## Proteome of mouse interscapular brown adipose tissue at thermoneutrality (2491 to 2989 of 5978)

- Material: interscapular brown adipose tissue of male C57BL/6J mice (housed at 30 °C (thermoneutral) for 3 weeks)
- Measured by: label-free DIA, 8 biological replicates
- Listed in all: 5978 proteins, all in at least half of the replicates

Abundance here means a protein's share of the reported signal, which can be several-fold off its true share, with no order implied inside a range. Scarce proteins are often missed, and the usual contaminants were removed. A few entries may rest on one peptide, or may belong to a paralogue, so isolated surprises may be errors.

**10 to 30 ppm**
- Aak1 [Q3UHJ0]
- Aars2 [Q14CH7]
- Abcb7 [Q61102]
- Abcf1 [Q6P542]
- Abhd10 [Q6PE15]
- Abhd15 [Q5F2F2]
- Abhd16a [Q9Z1Q2]
- Abi2/Abi1 [P62484]
- Ablim3 [Q69ZX8]
- Acbd3 [Q8BMP6]
- Acox3 [Q9EPL9]
- Acp2 [P24638]
- Actr10 [Q9QZB7]
- Adck1 [Q9D0L4]
- Adgrf5 [G5E8Q8]
- Adprh [P54923]
- Afg3l1 [Q920A7]
- Agrn [A2ASQ1]
- Aimp2 [Q8R010]
- Alg5 [Q9DB25]
- Alpl [P09242]
- Ampd3 [O08739]
- Ankfy1 [Q810B6]
- Ap3b1 [Q9Z1T1]
- Apod [P51910]
- Appl1 [Q8K3H0]
- Aprt [P08030]
- Arfip1 [G5E8V9]
- Arhgef6/Arhgef7 [Q8K4I3]
- Arhgef7 [Q9ES28]
- Arl6 [O88848]
- Arrb1 [Q8BWG8]
- Asl [Q91YI0]
- Asrgl1 [Q8C0M9]
- Atp2b1/Atp2b4 [G5E829]
- Atp6v1c1 [Q9Z1G3]
- Atpaf1 [Q811I0]
- Atxn10 [P28658]
- Bad [Q61337]
- Bag1 [Q60739]
- Bche [Q03311]
- Bles03 [Q8VD62]
- Bnip1 [Q6QD59]
- Bnip3l [Q9Z2F7]
- Brk1 [Q91VR8]
- C5 [P06684]
- C8a [Q8K182]
- Ca13 [Q9D6N1]
- Cabs1 [Q8C633]
- Cad [B2RQC6]
- Camk2g [Q923T9]
- Cars2 [Q8BYM8]
- Casp6 [O08738]
- Ccdc124 [Q9D8X2]
- Ccdc22 [Q9JIG7]
- Ccdc6 [D3YZP9]
- Cd163 [Q2VLH6]
- Cd274 [Q9EP73]
- Cd44 [P15379]
- Cd5l [Q9QWK4]
- Cdc123 [Q8CII2]
- Cdc26 [Q99JP4]
- Cdc42ep4 [Q9JM96]
- Cdc5l [Q6A068]
- Cds2 [Q99L43]
- Ces1/Ces1f [Q8VCC2]
- Ces2e/Ces2c [Q8BK48]
- Cfdp1 [O88271]
- Chl1 [P70232]
- Ciao2a [Q9DCL2]
- Clec10a [P49300]
- Clip1 [Q922J3]
- Clip2 [Q9Z0H8]
- Clptm1 [Q8VBZ3]
- Cma1 [P21844]
- Cmtm6 [Q9CZ69]
- Cnp [P16330]
- Cnpy4 [Q8BQ47]
- Cobll1 [Q3UMF0]
- Col6a6 [Q8C6K9]
- Commd2 [Q8BXC6]
- Commd4 [Q9CQ02]
- Copg1 [Q9QZE5]
- Cops5 [O35864]
- Cpn1 [Q9JJN5]
- Crmp1/Dpysl3 [P97427]
- Crygd/Cryga/Cryge/… [P04342]
- Ctdsp1 [P58466]
- Ctsa [P16675]
- Ctsc [P97821]
- Cuta [Q9CQ89]
- Cutc [Q9D8X1]
- Cyb5r1 [Q9DB73]
- Cyfip2/Cyfip1 [Q5SQX6]
- Cygb [Q9CX80]
- Cyp2u1 [Q9CX98]
- Cyp4b1 [Q64462]
- Cyth1 [Q9QX11]
- D2hgdh [Q8CIM3]
- Dap [Q91XC8]
- Dars2 [Q8BIP0]
- Dcaf8 [Q8N7N5]
- Dcakd [Q8BHC4]
- Ddrgk1 [Q80WW9]
- Ddx28 [Q9CWT6]
- Dennd4c [A6H8H2]
- Deptor [Q570Y9]
- Dnajb4 [Q9D832]
- Dnajb6 [O54946]
- Dnajc4 [Q9D844]
- Dnajc7 [Q9QYI3]
- Dnajc9 [Q91WN1]
- Dnase2 [P56542]
- Dpm3 [Q9D1Q4]
- Dpp3 [Q99KK7]
- Dpp7 [Q9ET22]
- Drg2 [Q9QXB9]
- Dusp23 [Q6NT99]
- Ecscr [Q3TZW0]
- Edc4 [Q3UJB9]
- Eef1e1 [Q9D1M4]
- Eif2a [Q8BJW6]
- Eif3h [Q91WK2]
- Eif3m [Q99JX4]
- Eif5b [Q05D44]
- Emc3 [Q99KI3]
- Entpd5 [Q9WUZ9]
- Eny2 [Q9JIX0]
- Ephx1 [Q9D379]
- Epn1 [Q80VP1]
- Epn2 [Q8CHU3]
- Eppk1 [Q8R0W0]
- Erh [P84089]
- Ero1a [Q8R180]
- Exoc4 [O35382]
- F10 [O88947]
- Fam114a2 [Q8VE88]
- Fam13a [Q8BGI4]
- Fam98b [Q80VD1]
- Fars2 [Q99M01]
- Fbxo4 [Q8CHQ0]
- Fcho2 [Q3UQN2]
- Fdps [Q920E5]
- Fdx2 [Q9CPW2]
- Fhit [O89106]
- Fip1l1 [Q9D824]
- Fkbp5 [Q64378]
- Fn3k [Q9ER35]
- Fnta [Q61239]
- Fxr1 [Q61584]
- Gaa [P70699]
- Gatad2b [Q8VHR5]
- Gatc [Q8CBY0]
- Gba1 [P17439]
- Gfus [P23591]
- Gga1 [Q8R0H9]
- Git1 [Q68FF6]
- Git2 [Q9JLQ2]
- Glb1 [P23780]
- Gm2a [Q60648]
- Gmppb [Q8BTZ7]
- Gnai3 [Q9DC51]
- Gng11 [P61953]
- Gnpat [P98192]
- Golga2 [Q921M4]
- Golga5 [Q9QYE6]
- Golph3 [Q9CRA5]
- Gosr1 [O88630]
- Gpld1 [O70362]
- Gpx7 [Q99LJ6]
- Gspt2/Gspt1 [Q149F3]
- Gsta3 [P30115]
- Gstt3 [Q99L20]
- Gtpbp1 [O08582]
- Gtpbp8 [Q9CY28]
- H2-Ab1 [P14483]
- H2bc26/H2bu2 [Q8CGP0]
- Hebp1 [Q9R257]
- Hexa [P29416]
- Hexb [P20060]
- Hm13 [Q9D8V0]
- Hnrnph2 [P70333]
- Hnrnpul1 [Q8VDM6]
- Hsph1 [Q61699]
- Iars1 [Q8BU30]
- Ifnar2 [O35664]
- Ighg/Ighg2a [P01863]
- Ighv1-62-3/Ighv1-72 [P01754]
- Inmt [P40936]
- Inpp1 [P49442]
- Ist1 [Q9CX00]
- Isyna1 [Q9JHU9]
- Ivns1abp [Q920Q8]
- Jagn1 [Q5XKN4]
- Jup [Q02257]
- Klc2/Klc4 [O88448]
- L1cam [P11627]
- Lactb [Q9EP89]
- Lamtor2 [Q9JHS3]
- Larp1 [Q6ZQ58]
- Lars1 [Q8BMJ2]
- Ldah [Q8BVA5]
- Lima1 [Q9ERG0]
- Limch1 [Q3UH68]
- Lims2/Lims1 [Q91XD2]
- Lipt1 [Q8VCM4]
- Lonp2 [Q9DBN5]
- Lsm14a [Q8K2F8]
- Lsp1 [P19973]
- Ltbp4 [Q8K4G1]
- Lxn [P70202]
- Ly6e [Q64253]
- Lyn [P25911]
- Magt1 [Q9CQY5]
- Man2b1 [O09159]
- Man2c1 [Q91W89]
- Map2k2 [Q63932]
- Map2k6 [P70236]
- Marchf5 [Q3KNM2]
- Mars1 [Q68FL6]
- Mbl1 [P39039]
- Mbl2 [P41317]
- Mblac2 [Q8BL86]
- Mcts1 [Q9DB27]
- Mcu [Q3UMR5]
- Metap1 [Q8BP48]
- Mfn2 [Q80U63]
- Mgmt [P26187]
- Mia2 [Q91ZV0]
- Mid1ip1 [Q9CQ20]
- Mob2 [Q8VI63]
- Mocs2 [Q9Z223]
- Mpi [Q924M7]
- Mpp4 [Q6P7F1]
- Mpv17 [P19258]
- Mrpl27 [Q99N92]
- Mrpl30 [Q9D7N6]
- Mrpl33 [Q9CQP0]
- Mrpl42 [Q9CPV3]
- Mrpl44 [Q9CY73]
- Mrpl52 [Q9D0Y8]
- Mrps15 [Q9DC71]
- Mrps17 [Q9CQE3]
- Mrps18a [Q99N85]
- Mrps21 [P58059]
- Msrb3 [Q8BU85]
- Mterf2 [Q8BKY8]
- Mto1 [Q923Z3]
- Myadm [O35682]
- Mydgf [Q9CPT4]
- Mylk4/Mylk2 [Q5SUV5]
- Naa50 [Q6PGB6]
- Naalad2 [Q9CZR2]
- Nagpa [Q8BJ48]
- Ncam1 [P13595]
- Ncbp2 [Q9CQ49]
- Nck1 [Q99M51]
- Nckap1 [P28660]
- Ncln [Q8VCM8]
- Ndrg1 [Q62433]
- Necap1 [Q9CR95]
- Nefh [P19246]
- Nek7 [Q9ES74]
- Nek9 [Q8K1R7]
- Nenf [Q9CQ45]
- Nes [Q6P5H2]
- Ngp [O08692]
- Niban2 [Q8R1F1]
- Nipsnap3b [Q9CQE1]
- Nisch [Q80TM9]
- Nlrp1b [A1Z198]
- Nlrx1 [Q3TL44]
- Nmi [O35309]
- Nrip2 [Q9JHR9]
- Nucb2 [P81117]
- Nudcd2 [Q9CQ48]
- Nudt12 [Q9DCN1]
- Nudt14 [Q9D142]
- Nudt16 [Q6P3D0]
- Nudt3 [Q9JI46]
- Nudt4 [Q8R2U6]
- Numa1 [E9Q7G0]
- Nup54 [Q8BTS4]
- Nup58 [Q8R332]
- Nup62 [Q63850]
- Ogt [Q8CGY8]
- Opa3 [Q505D7]
- Ormdl3/Ormdl2 [Q9CPZ6]
- Osbpl8 [B9EJ86]
- Otud6b [Q8K2H2]
- Pacsin1/Pacsin2 [Q61644]
- Pacsin3 [Q99JB8]
- Pafah1b3 [Q61205]
- Paip1 [Q8VE62]
- Palld [Q9ET54]
- Pals2 [Q9JLB0]
- Pank1 [Q8K4K6]
- Pank2/Pank1 [Q7M753]
- Parp1 [P11103]
- Parp4 [E9PYK3]
- Pars2 [Q8CFI5]
- Parvb [Q9ES46]
- Pbdc1 [Q9D0B6]
- Pcmtd1 [P59913]
- Pcyt2 [Q922E4]
- Pdcl3 [Q8BVF2]
- Pds5b [Q4VA53]
- Pdxdc1 [Q99K01]
- Pepd [Q11136]
- Pet117 [P0DJF2]
- Pfas [Q5SUR0]
- Pfkfb1 [P70266]
- Pglyrp2 [Q8VCS0]
- Pgm2 [Q7TSV4]
- Phldb1 [Q6PDH0]
- Phykpl [Q8R1K4]
- Pi4ka [E9Q3L2]
- Picalm [Q7M6Y3]
- Pigs [Q6PD26]
- Pin1 [Q9QUR7]
- Pin4 [Q9CWW6]
- Pir [Q9D711]
- Pithd1 [Q8BWR2]
- Pitpnc1 [Q8K4R4]
- Pkn1 [P70268]
- Plcb3 [P51432]
- Plpp3 [Q99JY8]
- Ppig [A2AR02]
- Ppm1f [Q8CGA0]
- Ppp1cc [P63087]
- Ppp1r12b/Ppp1r12a [Q8BG95]
- Ppp1r12c [Q3UMT1]
- Ppp1r13l [Q5I1X5]
- Ppp1r14b [Q62084]
- Ppp1r9b [Q6R891]
- Prkacb [P68181]
- Prkra [Q9WTX2]
- Prmt5 [Q8CIG8]
- Prorsd1 [Q9D820]
- Prpf40a [Q9R1C7]
- Prpf8 [Q99PV0]
- Prps2/Prps1 [Q9CS42]
- Psmb9 [P28076]
- Psme3ip1 [Q91WE2]
- Ptbp2 [Q91Z31]
- Pter [Q60866]
- Ptk2 [P34152]
- Ptrhd1 [D3Z4S3]
- Pycard [Q9EPB4]
- Q6PIU9 Uncharacterized protein FLJ45252 homolog
- Q8WUR0 Protein C19orf12 homolog
- Q9D7E4 UPF0449 protein C19orf25 homolog
- Rab12 [P35283]
- Rab24 [P35290]
- Rab3a [P63011]
- Rab6b [P61294]
- Rab8b [P61028]
- Rabgef1 [Q9JM13]
- Rabggta [Q9JHK4]
- Rabl6 [Q5U3K5]
- Raly [Q64012]
- Ranbp6/Ipo5 [Q8BIV3]
- Rars1 [Q9D0I9]
- Raver1 [Q9CW46]
- Rbm14 [Q8C2Q3]
- Rbpms2/Rbpms [Q8VC52]
- Rcn1 [Q05186]
- Rdh13 [Q8CEE7]
- Rfk [Q8CFV9]
- Rilp [Q5ND29]
- Rnf213 [E9Q555]
- Rpia [P47968]
- Rprd1b [Q9CSU0]
- Rps6ka1/Rps6ka3 [P18653]
- Rragc [Q99K70]
- Rras2 [P62071]
- Rwdd4 [Q9CPR1]
- S1pr1 [O08530]
- Scamp3 [O35609]
- Scarb1 [Q61009]
- Scly [Q9JLI6]
- Scrib [Q80U72]
- Sdhaf3 [Q8BQU3]
- Sec22b [O08547]
- Sec23b [Q9D662]
- Sec23ip/Ddhd2 [Q6NZC7]
- Sec24a [Q3U2P1]
- Sec61a1 [P61620]
- Sec63 [Q8VHE0]
- Serpind1 [P49182]
- Sf3b3 [Q921M3]
- Sf3b4 [Q8QZY9]
- Sh2b1 [Q91ZM2]
- Shank3 [Q4ACU6]
- Shpk [Q9D5J6]
- Shtn1 [Q8K2Q9]
- Skt [A2AQ25]
- Slc12a7 [Q9WVL3]
- Slc25a16 [Q8C0K5]
- Slc25a44 [Q8BGF9]
- Slc44a2 [Q8BY89]
- Slc8a2 [Q8K596]
- Smad2 [Q62432]
- Smap [Q9R0P4]
- Smarcc2 [Q6PDG5]
- Smarcd1 [Q61466]
- Smchd1 [Q6P5D8]
- Snrnp200 [Q6P4T2]
- Snrpb/Snrpn [P27048]
- Snrpd1 [P62315]
- Snrpd3 [P62320]
- Sntb2 [Q61235]
- Snw1 [Q9CSN1]
- Snx27 [Q3UHD6]
- Spag9/Mapk8ip3 [Q58A65]
- Sparcl1 [P70663]
- Ssrp1 [Q08943]
- Stambp [Q9CQ26]
- Stk39 [Q9Z1W9]
- Stmn1 [P54227]
- Strn3 [Q9ERG2]
- Stx5 [Q8K1E0]
- Stx8 [O88983]
- Stxbp3 [Q60770]
- Sun2 [Q8BJS4]
- Supt16h [Q920B9]
- Sypl2 [O89104]
- Syt1 [P46096]
- Tapbpl [Q8VD31]
- Tars1 [Q9D0R2]
- Tbc1d13 [Q8R3D1]
- Tbcb [Q9D1E6]
- Tcof1 [O08784]
- Tdrd7 [Q8K1H1]
- Tdrp [Q8C5P7]
- Tefm [Q5SSK3]
- Tfrc [Q62351]
- Th [P24529]
- Thbd [P15306]
- Thrap3 [Q569Z6]
- Tktl2 [Q9D4D4]
- Tm9sf2 [P58021]
- Tm9sf4 [Q8BH24]
- Tmed1 [Q3V009]
- Tmed2 [Q9R0Q3]
- Tmem123 [Q91Z22]
- Tmem186 [Q9CR76]
- Tmem30a [Q8VEK0]
- Tmem33 [Q9CR67]
- Tmem38b [Q9DAV9]
- Tmem70 [Q921N7]
- Tmtc1 [Q3UV71]
- Tmx2 [Q9D710]
- Tnni1 [Q9WUZ5]
- Tnpo1/Tnpo2 [Q8BFY9]
- Tns2 [Q8CGB6]
- Tollip [Q9QZ06]
- Tomm40l [Q9CZR3]
- Top2a/Top2b [Q01320]
- Tor1aip2 [Q8BYU6]
- Trip10 [Q8CJ53]
- Trmt10c [Q3UFY8]
- Tsr2 [Q8C8T8]
- Tstd3 [Q9D0B5]
- Ttbk2/Ttbk1 [Q3UVR3]
- Ttll12 [Q3UDE2]
- Tubb3 [Q9ERD7]
- Tubg1 [P83887]
- Txlna [Q6PAM1]
- Txnip [Q8BG60]
- U2af1 [Q9D883]
- Uap1l1 [Q3TW96]
- Ubac1 [Q8VDI7]
- Ube2a [Q9Z255]
- Ube4a [E9Q735]
- Ubqln4 [Q99NB8]
- Ubr4 [A2AN08]
- Ucp3 [P56501]
- Usp10 [P52479]
- Usp15 [Q8R5H1]
- Usp24 [B1AY13]
- Vamp2 [P63044]
- Vamp8 [O70404]
- Vasp [P70460]
- Vkorc1l1 [Q6TEK5]
- Vps13a [Q5H8C4]
- Vps25 [Q9CQ80]
- Vps26b [Q8C0E2]
- Vps45 [P97390]
- Vps4a [Q8VEJ9]
- Vwa1 [Q8R2Z5]
- Vwf [Q8CIZ8]
- Wars2 [Q9CYK1]
- Washc2 [Q6PGL7]
- Wdr77 [Q99J09]
- Wnk1 [P83741]
- Zbtb8os [Q505B7]
- Znrd2 [P56873]
- Znrf2 [Q71FD5]